## Proteins in human abdominal drain fluid on day 4 after gastrointestinal surgery without leakage [1-269 of 1076]

This is drain fluid collected on the fourth postoperative day from patients whose anastomosis healed without leakage. The drains sit in the abdominal cavity after gastrointestinal surgery. What they collect resembles an inflammatory exudate of plasma.

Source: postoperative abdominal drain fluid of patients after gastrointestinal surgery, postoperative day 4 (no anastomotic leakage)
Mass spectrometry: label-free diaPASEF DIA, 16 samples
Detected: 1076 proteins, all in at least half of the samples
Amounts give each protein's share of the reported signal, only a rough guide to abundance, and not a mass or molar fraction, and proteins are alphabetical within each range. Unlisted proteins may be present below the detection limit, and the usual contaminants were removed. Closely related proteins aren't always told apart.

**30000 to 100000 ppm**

| gene name | protein id | protein name |
| --- | --- | --- |
| ALB | P02768 | Albumin |
| HPX | P02790 | Hemopexin |
| IGHG1 | P01857 | Immunoglobulin heavy constant gamma 1 |
| IGKC | P01834 | Immunoglobulin kappa constant |
| SERPINA1 | P01009 | Alpha-1-antitrypsin |
| SERPINA3 | P01011 | Alpha-1-antichymotrypsin |
| TF | P02787 | Serotransferrin |

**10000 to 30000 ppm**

| gene name | protein id | protein |
| --- | --- | --- |
| A2M | P01023 | Alpha-2-macroglobulin |
| C3 | P01024 | Complement C3 |
| FGA | P02671 | Fibrinogen alpha chain |
| FGB | P02675 | Fibrinogen beta chain |
| FGG | P02679 | Fibrinogen gamma chain |
| HBB | P68871 | Hemoglobin subunit beta |
| HP/HPR | P00738 | Haptoglobin |
| IGHA1 | P01876 | Immunoglobulin heavy constant alpha 1 |
| IGHG2 | P01859 | Immunoglobulin heavy constant gamma 2 |
| IGHM | P01871 | Immunoglobulin heavy constant mu |
| IGKV3-11 | P04433 | Immunoglobulin kappa variable 3-11 |
| IGKV3-20 | P01619 | Immunoglobulin kappa variable 3-20 |
| IGLL5 | B9A064 | Immunoglobulin lambda-like polypeptide 5 |

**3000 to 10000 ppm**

| gene | accession | description |
| --- | --- | --- |
| A1BG | P04217 | Alpha-1B-glycoprotein |
| ACTB/ACTG1 | P60709 | Actin, cytoplasmic 1 |
| ACTG2 | P63267 | Actin, gamma-enteric smooth muscle |
| AHSG | P02765 | Alpha-2-HS-glycoprotein |
| AMBP | P02760 | Protein AMBP |
| APOA1 | P02647 | Apolipoprotein A-I |
| APOB | P04114 | Apolipoprotein B-100 |
| APOH | P02749 | Beta-2-glycoprotein 1 |
| AZGP1 | P25311 | Zinc-alpha-2-glycoprotein |
| C4A/C4B | P0C0L4 | Complement C4-A |
| C4BPA | P04003 | C4b-binding protein alpha chain |
| C9 | P02748 | Complement component C9 |
| CFB | P00751 | Complement factor B |
| CFH | P08603 | Complement factor H |
| CP | P00450 | Ceruloplasmin |
| CRP | P02741 | C-reactive protein |
| DEFA1/DEFA3 | P59665 | Neutrophil defensin 1 |
| GC | P02774 | Vitamin D-binding protein |
| HBA1 | P69905 | Hemoglobin subunit alpha |
| HBD | P02042 | Hemoglobin subunit delta |
| HRG | P04196 | Histidine-rich glycoprotein |
| IGHA2 | P01877 | Immunoglobulin heavy constant alpha 2 |
| IGHG3 | P01860 | Immunoglobulin heavy constant gamma 3 |
| IGHG4 | P01861 | Immunoglobulin heavy constant gamma 4 |
| IGHV3-23 | P01764 | Immunoglobulin heavy variable 3-23 |
| IGHV3-74 | A0A0B4J1X5 | Immunoglobulin heavy variable 3-74 |
| IGHV4-39/IGHV4-34/IGHV4-38-2 | P01824 | Immunoglobulin heavy variable 4-39 |
| IGHV6-1 | A0A0B4J1U7 | Immunoglobulin heavy variable 6-1 |
| IGKV1-5 | P01602 | Immunoglobulin kappa variable 1-5 |
| IGKV3D-20 | A0A0C4DH25 | Immunoglobulin kappa variable 3D-20 |
| IGKV4-1 | P06312 | Immunoglobulin kappa variable 4-1 |
| IGLC3 | P0DOY3 | Immunoglobulin lambda constant 3 |
| ITIH1 | P19827 | Inter-alpha-trypsin inhibitor heavy chain H1 |
| ITIH2 | P19823 | Inter-alpha-trypsin inhibitor heavy chain H2 |
| ITIH4 | Q14624 | Inter-alpha-trypsin inhibitor heavy chain H4 |
| KNG1 | P01042 | Kininogen-1 |
| ORM1 | P02763 | Alpha-1-acid glycoprotein 1 |
| PLG | P00747 | Plasminogen |
| SAA4 | P35542 | Serum amyloid A-4 protein |
| SERPINA6 | P08185 | Corticosteroid-binding globulin |
| SERPINC1 | P01008 | Antithrombin-III |
| SERPING1 | P05155 | Plasma protease C1 inhibitor |
| TTR | P02766 | Transthyretin |
| VTN | P04004 | Vitronectin |

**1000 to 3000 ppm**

| gene | accession | name |
| --- | --- | --- |
| A0A0G2JRQ6 | A0A0G2JRQ6 | Ig-like domain-containing protein |
| AFM | P43652 | Afamin |
| AGT | P01019 | Angiotensinogen |
| APCS | P02743 | Serum amyloid P-component |
| APOA4 | P06727 | Apolipoprotein A-IV |
| APOC1 | P02654 | Apolipoprotein C-I |
| APOD | P05090 | Apolipoprotein D |
| APOE | P02649 | Apolipoprotein E |
| C1QA | P02745 | Complement C1q subcomponent subunit A |
| C1QB | P02746 | Complement C1q subcomponent subunit B |
| C1QC | P02747 | Complement C1q subcomponent subunit C |
| C1S | P09871 | Complement C1s subcomponent |
| C4B | P0C0L5 | Complement C4-B |
| C5 | P01031 | Complement C5 |
| C7 | P10643 | Complement component C7 |
| C8A | P07357 | Complement component C8 alpha chain |
| CA1 | P00915 | Carbonic anhydrase 1 |
| CD5L | O43866 | CD5 antigen-like |
| CFI | P05156 | Complement factor I |
| CLU | P10909 | Clusterin |
| F12 | P00748 | Coagulation factor XII |
| F2 | P00734 | Prothrombin |
| FBLN1 | P23142 | Fibulin-1 |
| FN1 | P02751 | Fibronectin |
| GAPDH | P04406 | Glyceraldehyde-3-phosphate dehydrogenase |
| GSN | P06396 | Gelsolin |
| H4C1 | P62805 | Histone H4 |
| IGHV1OR15-1 | A0A075B7D0 | Immunoglobulin heavy variable 1/OR15-1 (non-functional) |
| IGHV2-70D | A0A0C4DH43 | Immunoglobulin heavy variable 2-70D |
| IGHV3-49 | A0A0A0MS15 | Immunoglobulin heavy variable 3-49 |
| IGHV3-64D | A0A0J9YX35 | Immunoglobulin heavy variable 3-64D |
| IGHV3-7 | P01780 | Immunoglobulin heavy variable 3-7 |
| IGKV2-24 | A0A0C4DH68 | Immunoglobulin kappa variable 2-24 |
| IGKV3D-15 | A0A087WSY6 | Immunoglobulin kappa variable 3D-15 |
| IGLL1 | P15814 | Immunoglobulin lambda-like polypeptide 1 |
| IGLV1-51 | P01701 | Immunoglobulin lambda variable 1-51 |
| IGLV7-46/IGLV7-43 | A0A075B6I9 | Immunoglobulin lambda variable 7-46 |
| JCHAIN | P01591 | Immunoglobulin J chain |
| LUM | P51884 | Lumican |
| LYZ | P61626 | Lysozyme C |
| ORM2 | P19652 | Alpha-1-acid glycoprotein 2 |
| PFN1 | P07737 | Profilin-1 |
| PLTP | P55058 | Phospholipid transfer protein |
| PON1 | P27169 | Serum paraoxonase/arylesterase 1 |
| POTEKP | Q9BYX7 | Putative beta-actin-like protein 3 |
| RBP4 | P02753 | Retinol-binding protein 4 |
| S100A8 | P05109 | Protein S100-A8 |
| S100A9 | P06702 | Protein S100-A9 |
| SERPIND1 | P05546 | Heparin cofactor 2 |
| SERPINF1 | P36955 | Pigment epithelium-derived factor |
| SERPINF2 | P08697 | Alpha-2-antiplasmin |

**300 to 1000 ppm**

| symbol | accession | protein |
| --- | --- | --- |
| ALDOA | P04075 | Fructose-bisphosphate aldolase A |
| APOL1 | O14791 | Apolipoprotein L1 |
| APOM | O95445 | Apolipoprotein M |
| ATRN | O75882 | Attractin |
| AZU1 | P20160 | Azurocidin |
| C1R | P00736 | Complement C1r subcomponent |
| C2 | P06681 | Complement C2 |
| C6 | P13671 | Complement component C6 |
| C8B | P07358 | Complement component C8 beta chain |
| C8G | P07360 | Complement component C8 gamma chain |
| CA2 | P00918 | Carbonic anhydrase 2 |
| CAMP | P49913 | Cathelicidin antimicrobial peptide |
| CAT | P04040 | Catalase |
| CD14 | P08571 | Monocyte differentiation antigen CD14 |
| CFD | P00746 | Complement factor D |
| CFHR1 | Q03591 | Complement factor H-related protein 1 |
| CFHR2 | P36980 | Complement factor H-related protein 2 |
| CFP | P27918 | Properdin |
| CLC | Q05315 | Galectin-10 |
| CLEC3B | P05452 | Tetranectin |
| COL1A1 | P02452 | Collagen alpha-1(I) chain |
| COL1A2 | P08123 | Collagen alpha-2(I) chain |
| COL3A1 | P02461 | Collagen alpha-1(III) chain |
| CORO1A | P31146 | Coronin-1A |
| CPB2 | Q96IY4 | Carboxypeptidase B2 |
| CPN1 | P15169 | Carboxypeptidase N catalytic chain |
| CPN2 | P22792 | Carboxypeptidase N subunit 2 |
| CST3 | P01034 | Cystatin-C |
| CTSG | P08311 | Cathepsin G |
| ECM1 | Q16610 | Extracellular matrix protein 1 |
| EEF1A1/EEF1A2/EEF1A1P5 | P68104 | Elongation factor 1-alpha 1 |
| EFEMP1 | Q12805 | EGF-containing fibulin-like extracellular matrix protein 1 |
| ELANE | P08246 | Neutrophil elastase |
| ENO1 | P06733 | Alpha-enolase |
| F9 | P00740 | Coagulation factor IX |
| FCN3 | O75636 | Ficolin-3 |
| GPI | P06744 | Glucose-6-phosphate isomerase |
| GPX3 | P22352 | Glutathione peroxidase 3 |
| H1-4/H1-2 | P10412 | Histone H1.4 |
| H2AC21 | Q8IUE6 | Histone H2A type 2-B |
| H2BC12/H2BC12L/H2BC5/… | O60814 | Histone H2B type 1-K |
| HABP2 | Q14520 | Factor VII-activating protease |
| HBG1/HBG2 | P69891 | Hemoglobin subunit gamma-1 |
| HBG2 | P69892 | Hemoglobin subunit gamma-2 |
| HPR | P00739 | Haptoglobin-related protein |
| HSPA8 | P11142 | Heat shock cognate 71 kDa protein |
| IGFALS | P35858 | Insulin-like growth factor-binding protein complex acid labile subunit |
| IGHV1-2 | P23083 | Immunoglobulin heavy variable 1-2 |
| IGHV2-26 | A0A0B4J1V2 | Immunoglobulin heavy variable 2-26 |
| IGHV3-13 | P01766 | Immunoglobulin heavy variable 3-13 |
| IGHV3-15 | A0A0B4J1V0 | Immunoglobulin heavy variable 3-15 |
| IGHV3-33 | P01772 | Immunoglobulin heavy variable 3-33 |
| IGHV3-38 | A0A0C4DH36 | Probable non-functional immunoglobulin heavy variable 3-38 |
| IGHV3-43 | A0A0B4J1X8 | Immunoglobulin heavy variable 3-43 |
| IGHV3-64 | A0A075B6Q5 | Immunoglobulin heavy variable 3-64 |
| IGHV3-72 | A0A0B4J1Y9 | Immunoglobulin heavy variable 3-72 |
| IGHV3-9 | P01782 | Immunoglobulin heavy variable 3-9 |
| IGHV3OR16-12 | A0A075B7B8 | Immunoglobulin heavy variable 3/OR16-12 (non-functional) |
| IGHV4-28 | A0A0C4DH34 | Immunoglobulin heavy variable 4-28 |
| IGHV5-10-1 | A0A0J9YXX1 | Immunoglobulin heavy variable 5-10-1 |
| IGHV5-51 | A0A0C4DH38 | Immunoglobulin heavy variable 5-51 |
| IGKV1-17 | P01599 | Immunoglobulin kappa variable 1-17 |
| IGKV1D-33/IGKV1-33 | P01593 | Immunoglobulin kappa variable 1D-33 |
| IGKV2-28/IGKV2D-28 | A0A075B6P5 | Immunoglobulin kappa variable 2-28 |
| IGLV1-40 | P01703 | Immunoglobulin lambda variable 1-40 |
| IGLV1-44/IGLV1-47 | P01699 | Immunoglobulin lambda variable 1-44 |
| IGLV2-18 | A0A075B6J9 | Immunoglobulin lambda variable 2-18 |
| IGLV2-23 | P01705 | Immunoglobulin lambda variable 2-23 |
| IGLV3-19 | P01714 | Immunoglobulin lambda variable 3-19 |
| IGLV3-21 | P80748 | Immunoglobulin lambda variable 3-21 |
| IGLV8-61 | A0A075B6I0 | Immunoglobulin lambda variable 8-61 |
| IGLV9-49 | A0A0B4J1Y8 | Immunoglobulin lambda variable 9-49 |
| ITIH3 | Q06033 | Inter-alpha-trypsin inhibitor heavy chain H3 |
| KLKB1 | P03952 | Plasma kallikrein |
| LBP | P18428 | Lipopolysaccharide-binding protein |
| LCN2 | P80188 | Neutrophil gelatinase-associated lipocalin |
| LCP1 | P13796 | Plastin-2 |
| LDHA | P00338 | L-lactate dehydrogenase A chain |
| LGALS3BP | Q08380 | Galectin-3-binding protein |
| LRG1 | P02750 | Leucine-rich alpha-2-glycoprotein |
| LTF | P02788 | Lactotransferrin |
| MPO | P05164 | Myeloperoxidase |
| PGD | P52209 | 6-phosphogluconate dehydrogenase, decarboxylating |
| PGLYRP2 | Q96PD5 | N-acetylmuramoyl-L-alanine amidase |
| PKM | P14618 | Pyruvate kinase PKM |
| PON3 | Q15166 | Serum paraoxonase/lactonase 3 |
| PPIA | P62937 | Peptidyl-prolyl cis-trans isomerase A |
| PRDX2 | P32119 | Peroxiredoxin-2 |
| PRDX6 | P30041 | Peroxiredoxin-6 |
| PRG4 | Q92954 | Proteoglycan 4 |
| PROS1 | P07225 | Vitamin K-dependent protein S |
| PRTN3 | P24158 | Myeloblastin |
| QSOX1 | O00391 | Sulfhydryl oxidase 1 |
| RNASE3 | P12724 | Eosinophil cationic protein |
| RUVBL2 | Q9Y230 | RuvB-like 2 |
| S100A6 | P06703 | Protein S100-A6 |
| SAA1/SAA2 | P0DJI8 | Serum amyloid A-1 protein |
| SAA2 | P0DJI9 | Serum amyloid A-2 protein |
| SELENOP | P49908 | Selenoprotein P |
| SERPINA4 | P29622 | Kallistatin |
| SERPINA7 | P05543 | Thyroxine-binding globulin |
| SHBG | P04278 | Sex hormone-binding globulin |
| TGFBI | Q15582 | Transforming growth factor-beta-induced protein ig-h3 |
| TIMP1 | P01033 | Metalloproteinase inhibitor 1 |
| TKT | P29401 | Transketolase |

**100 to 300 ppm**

| gene | accession | name |
| --- | --- | --- |
| ADIPOQ | Q15848 | Adiponectin |
| APOA2 | P02652 | Apolipoprotein A-II |
| APOC3 | P02656 | Apolipoprotein C-III |
| ARF3/ARF1 | P61204 | ADP-ribosylation factor 3 |
| ARHGDIB | P52566 | Rho GDP-dissociation inhibitor 2 |
| B2M | P61769 | Beta-2-microglobulin |
| BCHE | P06276 | Cholinesterase |
| BLVRB | P30043 | Flavin reductase (NADPH) |
| BTD | P43251 | Biotinidase |
| C1RL | Q9NZP8 | Complement C1r subcomponent-like protein |
| C4BPB | P20851 | C4b-binding protein beta chain |
| CD163 | Q86VB7 | Scavenger receptor cysteine-rich type 1 protein M130 |
| CFHR4 | Q92496 | Complement factor H-related protein 4 |
| CFL1 | P23528 | Cofilin-1 |
| CTSB | P07858 | Cathepsin B |
| EPX | P11678 | Eosinophil peroxidase |
| F10 | P00742 | Coagulation factor X |
| F11 | P03951 | Coagulation factor XI |
| F13B | P05160 | Coagulation factor XIII B chain |
| FCGBP | Q9Y6R7 | IgGFc-binding protein |
| FETUB | Q9UGM5 | Fetuin-B |
| GPLD1 | P80108 | Phosphatidylinositol-glycan-specific phospholipase D |
| H1-5 | P16401 | Histone H1.5 |
| H2AC4/H2AC11/H2AC7/… | P04908 | Histone H2A type 1-B/E |
| H3-7 | Q5TEC6 | Histone H3-7 |
| IGHD | P01880 | Immunoglobulin heavy constant delta |
| IGKV6-21 | A0A0C4DH24 | Immunoglobulin kappa variable 6-21 |
| IGLV2-33 | A0A075B6J2 | Probable non-functional immunoglobulin lambda variable 2-33 |
| IGLV3-16/IGLV3-10 | A0A075B6K0 | Immunoglobulin lambda variable 3-16 |
| IGLV3-9 | A0A075B6K5 | Immunoglobulin lambda variable 3-9 |
| ITGB2 | P05107 | Integrin beta-2 |
| LPA | P08519 | Apolipoprotein(a) |
| LYVE1 | Q9Y5Y7 | Lymphatic vessel endothelial hyaluronic acid receptor 1 |
| MMP9 | P14780 | Matrix metalloproteinase-9 |
| MSN | P26038 | Moesin |
| PCOLCE | Q15113 | Procollagen C-endopeptidase enhancer 1 |
| PGK1 | P00558 | Phosphoglycerate kinase 1 |
| PRG2 | P13727 | Bone marrow proteoglycan |
| PZP | P20742 | Pregnancy zone protein |
| RNASE2 | P10153 | Non-secretory ribonuclease |
| SERPINA10 | Q9UK55 | Protein Z-dependent protease inhibitor |
| SERPINB1 | P30740 | Leukocyte elastase inhibitor |
| SLC4A1 | P02730 | Band 3 anion transport protein |
| SOD3 | P08294 | Extracellular superoxide dismutase [Cu-Zn] |
| TALDO1 | P37837 | Transaldolase |
| TPI1 | P60174 | Triosephosphate isomerase |
| UBB/UBC/RPS27A/… | P0CG47 | Polyubiquitin-B |
| VIM | P08670 | Vimentin |
| YWHAZ | P63104 | 14-3-3 protein zeta/delta |

Albumin, immunoglobulins, hemopexin, alpha-1-antitrypsin and haptoglobin head the list, as expected for a plasma-derived exudate. Fibrinogen chains reflect ongoing coagulation and the acute-phase response.